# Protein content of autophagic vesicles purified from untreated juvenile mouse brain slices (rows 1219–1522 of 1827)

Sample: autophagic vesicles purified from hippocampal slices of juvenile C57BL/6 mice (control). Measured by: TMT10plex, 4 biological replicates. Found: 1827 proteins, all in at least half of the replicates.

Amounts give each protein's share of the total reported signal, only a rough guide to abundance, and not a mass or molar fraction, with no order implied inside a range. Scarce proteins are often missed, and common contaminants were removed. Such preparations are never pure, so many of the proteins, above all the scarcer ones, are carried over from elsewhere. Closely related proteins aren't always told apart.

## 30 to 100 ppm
gene name	name	usual location
ABCA5	ATP-binding cassette sub-family A member 5	
ACAD9	Acyl-CoA dehydrogenase family member 9, mitochondrial	
ACADVL	Very long-chain-specific acyl-CoA dehydrogenase, mitochondrial	
Acot10	Acyl-coenzyme A thioesterase 10, mitochondrial	mitochondrion
ACOT11	Acyl-coenzyme A thioesterase 11	
ACOT13	Acyl-coenzyme A thioesterase 13	
Acp2	Lysosomal acid phosphatase	lysosome
Acsl4	Long-chain-fatty-acid--CoA ligase 4	mitochondrion and peroxisome
ACTR3	Actin-related protein 3	
ADAM11	A disintegrin and metallopeptidase domain 11, isoform CRA_a	
Adcy1	Adenylate cyclase type 1	membrane and cell membrane
ADCY2	Adenylate cyclase type 2	
ADCY3	Adenylate cyclase type 3	
Adcy8	Adenylate cyclase type 8	cell membrane and basolateral cell membrane
Adgrb1	Adhesion G protein-coupled receptor B1	cell membrane and cell projection
AGPAT1	1-acyl-sn-glycerol-3-phosphate acyltransferase	
AHCYL2	Adenosylhomocysteinase	
Ahsa1	Activator of 90 kDa heat shock protein ATPase homolog 1	cytoplasm and cytosol
AK1	Adenylate kinase isoenzyme 1	
Aldh18a1	Delta-1-pyrroline-5-carboxylate synthase	mitochondrion
AMT	Aminomethyltransferase	
Ankrd63	Ankyrin repeat domain-containing protein 63	
ARAF	Serine/threonine-protein kinase A-Raf	
Arf3	ADP-ribosylation factor 3	Golgi and cytoplasm
ARFGAP1	ADP-ribosylation factor GTPase-activating protein 1	
ARHGAP1	Rho GTPase-activating protein 1	
Arhgap32	Rho GTPase-activating protein 32	postsynaptic density and cell projection
ARHGEF7	Rho guanine nucleotide exchange factor 7	
Arpc4	Actin-related protein 2/3 complex subunit 4	cytoplasm and cytoskeleton
Asphd2	Aspartate beta-hydroxylase domain-containing protein 2	membrane
ATG9A	Autophagy-related protein 9A	
ATP2C1	Calcium-transporting ATPase	
Atp6v1c1	V-type proton ATPase subunit C 1	cytoplasmic vesicle and secretory vesicle
ATP6V1G1	ATPase, H+ transporting, lysosomal V1 subunit G1	
ATXN2	Ataxin-2	
Bnip3	BCL2/adenovirus E1B 19 kDa protein-interacting protein 3	mitochondrion
BSCL2	Bernardinelli-Seip congenital lipodystrophy 2 homolog (Human), isoform CRA_a	
C2cd4c	C2 calcium-dependent domain-containing protein 4C	
CACNA1B	Voltage-dependent N-type calcium channel subunit alpha-1B	
Camsap3	Calmodulin-regulated spectrin-associated protein 3	cytoplasm and cytoskeleton
Carmil2	Capping protein, Arp2/3 and myosin-I linker protein 2	cytoplasm and cytoskeleton
CASK	Peripheral plasma membrane protein CASK	
CBARP	Voltage-dependent calcium channel beta subunit-associated regulatory protein	
Ccdc177	Coiled-coil domain-containing protein 177	
Ccdc47	PAT complex subunit CCDC47	endoplasmic reticulum and rough endoplasmic reticulum membrane
Cct6a	T-complex protein 1 subunit zeta	cytoplasm
Cd38	ADP-ribosyl cyclase/cyclic ADP-ribose hydrolase 1	membrane
Cdc42bpb	Serine/threonine-protein kinase MRCK beta	cytoplasm and cell membrane
Cep170b	Centrosomal protein of 170 kDa protein B	cytoplasm and cytoskeleton
Chchd2	Coiled-coil-helix-coiled-coil-helix domain-containing protein 2	nucleus and mitochondrion
CHP1	Calcineurin B homologous protein 1	
Clcn3	H(+)/Cl(-) exchange transporter 3	cytoplasmic vesicle and secretory vesicle membrane
Cldn11	Claudin-11	cell junction and tight junction
CLUH	Clustered mitochondria protein homolog	
CNBP	Cellular nucleic acid-binding protein	
Cnnm2	Metal transporter CNNM2	cell membrane
Cnr1	Cannabinoid receptor 1	cell membrane and mitochondrion
COMT	Catechol O-methyltransferase	
CORO1B	Coronin	
Cox15	Heme A synthase COX15	mitochondrion
Cox20	Cytochrome c oxidase assembly protein COX20, mitochondrial	mitochondrion
CPNE6	Copine-6	
CYP2D22	Cytochrome P450 CYP2D22	
CYP2J9	Cytochrome P450 CYP2J9	
Cyth1	Cytohesin-1	
D3YYL7	Protein Gm10126	
D3Z367	Protein Gm2046	
DAG1	Dystroglycan	
Dars1	Aspartate--tRNA ligase, cytoplasmic	cytoplasm
DGKG	Diacylglycerol kinase	
DHCR7	7-dehydrocholesterol reductase	
DHRS13	Dehydrogenase/reductase SDR family member 13	
DHX30	Putative ATP-dependent RNA helicase DHX30	
Dnaja2	DnaJ homolog subfamily A member 2	membrane
DNAJB1	DnaJ (Hsp40) homolog, subfamily B, member 1	
Dnajc30	DnaJ homolog subfamily C member 30, mitochondrial	mitochondrion
DNAJC6	Putative tyrosine-protein phosphatase auxilin	
DNM3	Dynamin-3	
Dock10	Dedicator of cytokinesis protein 10	nucleus and cytoplasm
Dpysl5	Dihydropyrimidinase-related protein 5	cytoplasm
Dynll1	Dynein light chain 1, cytoplasmic	cytoplasm and cytoskeleton
EEF1G	Elongation factor 1-gamma	
EIF2S2	Eif2s2 protein	
Eif3a	Eukaryotic translation initiation factor 3 subunit A	cytoplasm and cytoskeleton
Emc4	ER membrane protein complex subunit 4	endoplasmic reticulum
Eml2	Echinoderm microtubule-associated protein-like 2	cytoplasm and cytoskeleton
ENO2	Gamma-enolase	
Ephb2	Ephrin type-B receptor 2	cell membrane and cell projection
Ermp1	Endoplasmic reticulum metallopeptidase 1	endoplasmic reticulum
EWSR1	RNA-binding protein EWS	
F6SVV1	Protein Gm9493	
Fads1	Acyl-CoA (8-3)-desaturase	endoplasmic reticulum and mitochondrion
Fahd2a	Oxaloacetate tautomerase Fahd2a, mitochondrial	mitochondrion
Fam234b	Protein FAM234B	membrane and Golgi
Fam81a	Protein FAM81A	postsynaptic density and cytoplasm
Folh1	Glutamate carboxypeptidase 2	cell membrane
Frrs1l	DOMON domain-containing protein FRRS1L	cell membrane and synapse
FSCN1	Fascin	
Fxyd6	FXYD domain-containing ion transport regulator 6	cell membrane
FXYD7	FXYD domain-containing ion transport regulator 7	
Gabra2	Gamma-aminobutyric acid receptor subunit alpha-2	postsynaptic cell membrane and cell membrane
GABRA4	Gamma-aminobutyric acid (GABA-A) receptor, subunit alpha 4	
Gabra5	Gamma-aminobutyric acid receptor subunit alpha-5	postsynaptic cell membrane and cell membrane
Gabrd	Gamma-aminobutyric acid receptor subunit delta	cell membrane
GDAP1L1	Ganglioside-induced differentiation-associated protein 1-like 1	
GM15800	Protein Gm15800	
GM561	Gene model 561, (NCBI)	
Gnai3	Guanine nucleotide-binding protein G(i) subunit alpha-3	cytoplasm and cell membrane
Gnb5	Guanine nucleotide-binding protein subunit beta-5	membrane
Gng4	Guanine nucleotide-binding protein G(I)/G(S)/G(O) subunit gamma-4	cell membrane
GNG5	Guanine nucleotide-binding protein subunit gamma	
GOT1	Aspartate aminotransferase, cytoplasmic	
Gpaa1	GPI-anchor transamidase component GPAA1	endoplasmic reticulum
Gpi	Glucose-6-phosphate isomerase	cytoplasm and secreted
Gpi1	Glucose-6-phosphate isomerase	
GPRC5B	G protein-coupled receptor family C group 5 member B variant 2	
GRAMD1B	GRAM domain-containing protein 1B	
GRIK2	Glutamate receptor ionotropic, kainate 2	
H1-5	Histone H1.5	nucleus and chromosome
HAX1	HCLS1-associated protein X-1	
Hcn2	Potassium/sodium hyperpolarization-activated cyclic nucleotide-gated channel 2	cell membrane
Hdhd2	Haloacid dehalogenase-like hydrolase domain-containing protein 2	
HMGB1	High mobility group protein B1	
HOMER1	Homer protein homolog 1	
Hsd11b1	11-beta-hydroxysteroid dehydrogenase 1	endoplasmic reticulum
IL1RAPL1	Interleukin-1 receptor accessory protein-like 1	
ILDR2	Immunoglobulin-like domain-containing receptor 2	
Iqgap2	Ras GTPase-activating-like protein IQGAP2	
Itgb8	Integrin beta-8	cell membrane
Ivd	Isovaleryl-CoA dehydrogenase, mitochondrial	mitochondrion
Jph3	Junctophilin-3	cell membrane and endoplasmic reticulum
Kcna1	Potassium voltage-gated channel subfamily A member 1	cell membrane and cell projection
Kcna2	Potassium voltage-gated channel subfamily A member 2	cell membrane and membrane
Kcnd3	A-type voltage-gated potassium channel KCND3	cell membrane and sarcolemma
Kcnj3	G protein-activated inward rectifier potassium channel 1	membrane
KIF3A	Kinesin-like protein	
KIF3B	Kinesin-like protein	
L2hgdh	L-2-hydroxyglutarate dehydrogenase, mitochondrial	mitochondrion
Lman2	Vesicular integral-membrane protein VIP36	Golgi
LMAN2L	VIP36-like protein	
Lmnb1	Lamin-B1	nucleus
LMTK3	Serine/threonine-protein kinase LMTK3	
LNP	Limb and neural patterns, isoform CRA_c	
Lnpep	Leucyl-cystinyl aminopeptidase	cell membrane and endomembrane system
Lrrc4b	Leucine-rich repeat-containing protein 4B	membrane and presynaptic cell membrane
LYNX1	Ly-6/neurotoxin-like protein 1	
LYPLA1	Acyl-protein thioesterase 1	
Mag	Myelin-associated glycoprotein	cell membrane and membrane raft
MAL2	Mal, T-cell differentiation protein 2	
Map7d1	MAP7 domain-containing protein 1	cytoplasm and cytoskeleton
Mark1	Serine/threonine-protein kinase MARK1	cell membrane and cytoplasm
Mboat7	Membrane-bound acylglycerophosphatidylinositol O-acyltransferase MBOAT7	endoplasmic reticulum
MDGA2	MAM domain-containing glycosylphosphatidylinositol anchor protein 2	
Micos10	MICOS complex subunit Mic10	mitochondrion
Miga2	Mitoguardin 2	mitochondrion
MLF2	Myeloid leukemia factor 2	
MLLT4	Afadin	
Mmgt1	ER membrane protein complex subunit 5	endoplasmic reticulum and Golgi
MPV17	Protein Mpv17	
Mrpl21	Large ribosomal subunit protein bL21m	mitochondrion
Mrpl22	Large ribosomal subunit protein uL22m	mitochondrion
Mrpl32	Large ribosomal subunit protein bL32m	mitochondrion
Mrpl44	Large ribosomal subunit protein mL44	mitochondrion
MRPL48	39S ribosomal protein L48, mitochondrial	
Mrpl53	Large ribosomal subunit protein mL53	mitochondrion
Mrps16	Small ribosomal subunit protein bS16m	mitochondrion
MRPS17	28S ribosomal protein S17, mitochondrial	
MRPS18A	28S ribosomal protein S18a, mitochondrial	
MRPS21	28S ribosomal protein S21, mitochondrial	
Mrps25	Small ribosomal subunit protein mS25	mitochondrion
mt-Nd3	NADH-ubiquinone oxidoreductase chain 3	mitochondrion
Mtfr1l	Mitochondrial fission regulator 1-like	mitochondrion
Mtpap	Poly(A) RNA polymerase, mitochondrial	cytoplasm and mitochondrion
Myadm	Myeloid-associated differentiation marker	membrane
Mycbp2	E3 ubiquitin-protein ligase MYCBP2	nucleus and cell projection
Naca	Nascent polypeptide-associated complex subunit alpha, muscle-specific form	cytoplasm and nucleus
NAP1L1	Nucleosome assembly protein 1-like 1	
NAPG	Gamma-soluble NSF attachment protein	
Ndufa5	NADH dehydrogenase [ubiquinone] 1 alpha subcomplex subunit 5	mitochondrion
Ndufs3	NADH dehydrogenase [ubiquinone] iron-sulfur protein 3, mitochondrial	mitochondrion
NECAP1	Adaptin ear-binding coat-associated protein 1	
NRXN2	Protein Nrxn2	
NSG1	Neuron-specific protein family member 1	
Nt5c3a	Cytosolic 5'-nucleotidase 3A	cytoplasm
NUCKS1	Nuclear ubiquitous casein and cyclin-dependent kinase substrate 1	
Numbl	Numb-like protein	cytoplasm
Ogt	UDP-N-acetylglucosamine--peptide N-acetylglucosaminyltransferase 110 kDa subunit	cytoplasm and nucleus
Pabpc1	Polyadenylate-binding protein 1	cytoplasm and stress granule
Pakap	PALM2-AKAP2 fusion protein	apical cell membrane
PCCA	Propionyl-CoA carboxylase alpha chain, mitochondrial	
Pcdhgc4	Protein Pcdhga8	
PCK2	Phosphoenolpyruvate carboxykinase	
PDAP1	28 kDa heat- and acid-stable phosphoprotein	
PDE4D	Phosphodiesterase	
PEX11B	Peroxisomal membrane protein 11B	
PGS1	CDP-diacylglycerol--glycerol-3-phosphate 3-phosphatidyltransferase, mitochondrial	
Phgdh	D-3-phosphoglycerate dehydrogenase	
Pi4k2a	Phosphatidylinositol 4-kinase type 2-alpha	Golgi and membrane raft
Pitpnm1	Membrane-associated phosphatidylinositol transfer protein 1	cytoplasm and Golgi
PLCB4	Phosphoinositide phospholipase C	
Plcl2	Inactive phospholipase C-like protein 2	cytoplasm
PLEKHA5	Protein Plekha5	
PLPPR2	Phospholipid phosphatase-related protein type 2	
Pnkd	Probable thioesterase PNKD	cell membrane and mitochondrion
PNPLA8	Calcium-independent phospholipase A2-gamma	
Ppfia4	Protein tyrosine phosphatase, receptor type, f polypeptide (PTPRF),-interacting protein (liprin), alpha 4	
PPOX	Protoporphyrinogen oxidase	
Ppp1r12a	Protein phosphatase 1 regulatory subunit 12A	cytoplasm and cytoskeleton
Praf2	PRA1 family protein 2	endosome membrane
Prdx3	Thioredoxin-dependent peroxide reductase, mitochondrial	mitochondrion and cytoplasm
Prkaca	cAMP-dependent protein kinase catalytic subunit alpha	cytoplasm and cell membrane
PRKCA	Protein kinase C	
PRRT3	Proline-rich transmembrane protein 3	
Psmb5	Proteasome subunit beta type-5	cytoplasm and nucleus
Psmd4	26S proteasome non-ATPase regulatory subunit 4	
Ptpn5	Tyrosine-protein phosphatase non-receptor type 5	endoplasmic reticulum and cytoplasm
Purg	Purine-rich element-binding protein gamma	nucleus
Pygb	Glycogen phosphorylase, brain form	
RAB15	Ras-related protein Rab-15	
Rab23	Ras-related protein Rab-23	cell membrane and cytoplasm
RAB27B	RAB27b, member RAS oncogene family, isoform CRA_a	
Rab2b	Ras-related protein Rab-2B	cell membrane and endoplasmic reticulum
Rab31	RAB31, member RAS oncogene family	
Rab33b	Ras-related protein Rab-33B	Golgi and preautophagosomal structure membrane
Rab4a	Ras-related protein Rab-4A	membrane and cytoplasm
Rab8a	Ras-related protein Rab-8A	cell membrane and Golgi
RAB9B	RAB9B, member RAS oncogene family	
Rac3	Ras-related C3 botulinum toxin substrate 3	cytoplasm and endomembrane system
Rap1gap	Rap1 GTPase-activating protein 1	Golgi
RGS20	Regulator of G-protein-signaling 20	
RGS6	Regulator of G-protein-signaling 6	
RHOF	Ras homolog gene family, member f	
RIMS2	Regulating synaptic membrane exocytosis 2	
Romo1	Reactive oxygen species modulator 1	mitochondrion
SBDS	Ribosome maturation protein SBDS	
Scn1a	Sodium channel protein type 1 subunit alpha	cell membrane
Sco2	Protein SCO2 homolog, mitochondrial	mitochondrion
SEC11A	Signal peptidase complex catalytic subunit SEC11	
Sec11c	Signal peptidase complex catalytic subunit SEC11C	endoplasmic reticulum
Sec63	Translocation protein SEC63 homolog	endoplasmic reticulum
SEL1L	Protein sel-1 homolog 1	
SEPT9	Septin-9	
Septin4	Septin-4	cytoplasm and cell projection
Septin6	Septin-6	cytoplasm and cytoskeleton
Sfxn4	Sideroflexin-4	mitochondrion
SH3KBP1	SH3 domain-containing kinase-binding protein 1	
Shmt2	Serine hydroxymethyltransferase, mitochondrial	mitochondrion and cytoplasm
Sik3	Serine/threonine-protein kinase SIK3	cytoplasm
SLC12A6	Solute carrier family 12 member 6	
SLC13A5	Solute carrier family 13 member 5	
Slc16a7	Monocarboxylate transporter 2	cell membrane and cytoplasm
Slc20a1	Sodium-dependent phosphate transporter 1	cell membrane
Slc20a2	Sodium-dependent phosphate transporter 2	cell membrane and apical cell membrane
Slc22a17	Solute carrier family 22 member 17	cell membrane and vacuole
Slc23a2	Solute carrier family 23 member 2	cell membrane
SLC25A15	Mitochondrial ornithine transporter 1	
Slc25a29	Mitochondrial basic amino acids transporter	mitochondrion
Slc25a40	Mitochondrial glutathione transporter SLC25A40	mitochondrion
SLC25A53	MCG115034, isoform CRA_c	
Slc30a3	Probable proton-coupled zinc antiporter SLC30A3	cytoplasmic vesicle and secretory vesicle
Slc44a2	Choline transporter-like protein 2	cell membrane and mitochondrion
SLC4A7	Anion exchange protein	
Slc6a7	Sodium-dependent proline transporter	synaptic cell membrane
Slc7a5	Large neutral amino acids transporter small subunit 1	apical cell membrane and cell membrane
Sncb	Beta-synuclein	cytoplasm
Sod2	Superoxide dismutase [Mn], mitochondrial	mitochondrion
Sorl1	Sortilin-related receptor	Golgi and endosome membrane
SPTBN4	Protein Sptbn4	
Ssr3	Translocon-associated protein subunit gamma	endoplasmic reticulum
Stim1	Stromal interaction molecule 1	cell membrane and endoplasmic reticulum
Strn4	Striatin-4	cytoplasm and membrane
Stt3a	Dolichyl-diphosphooligosaccharide--protein glycosyltransferase subunit STT3A	endoplasmic reticulum
Stum	Protein 6330403A02Rik	
Sub1	Activated RNA polymerase II transcriptional coactivator p15	nucleus
Svop	Synaptic vesicle 2-related protein	cytoplasmic vesicle and secretory vesicle
Syt11	Synaptotagmin-11	cytoplasmic vesicle membrane and perikaryon
Tanc2	Protein TANC2	cell projection and dendritic spine
Taok2	Serine/threonine-protein kinase TAO2	cytoplasmic vesicle membrane and cytoplasm
THNSL1	Threonine synthase-like 1	
Timm10	Mitochondrial import inner membrane translocase subunit Tim10	mitochondrion
TMCC2	Transmembrane and coiled-coil domains protein 2	
Tmed4	Transmembrane emp24 domain-containing protein 4	endoplasmic reticulum
TMED9	Tmed9 protein	
Tmem126b	Complex I assembly factor TMEM126B, mitochondrial	mitochondrion
Tmem163	Transmembrane protein 163	cytoplasmic vesicle and secretory vesicle
Tmem223	Transmembrane protein 223	mitochondrion
Tomm6	Mitochondrial import receptor subunit TOM6 homolog	mitochondrion
Tpbg	Trophoblast glycoprotein	cell membrane
TPD52L2	Tumor protein D54	
Tpm3	Tropomyosin alpha-3 chain	
TRAF3	TNF receptor-associated factor 3	
TRIM2	Tripartite motif-containing protein 2	
TRIM46	Tripartite motif-containing protein 46	
Ttyh3	Protein tweety homolog 3	cell membrane
Twf1	Twinfilin-1	cytoplasm and cytoskeleton
UBE2J1	Ubiquitin-conjugating enzyme E2 J1	
Uchl1	Ubiquitin carboxyl-terminal hydrolase isozyme L1	cytoplasm and endoplasmic reticulum
USP30	Ubiquitin carboxyl-terminal hydrolase 30	
USP5	Ubiquitin carboxyl-terminal hydrolase 5	
Vars2	Valine--tRNA ligase, mitochondrial	mitochondrion
VKORC1L1	Vitamin K epoxide reductase complex subunit 1-like protein 1	
Vps13c	Intermembrane lipid transfer protein VPS13C	mitochondrion and lipid droplet
Vps45	Vacuolar protein sorting-associated protein 45	Golgi and endosome membrane
Xkr4	XK-related protein 4	cell membrane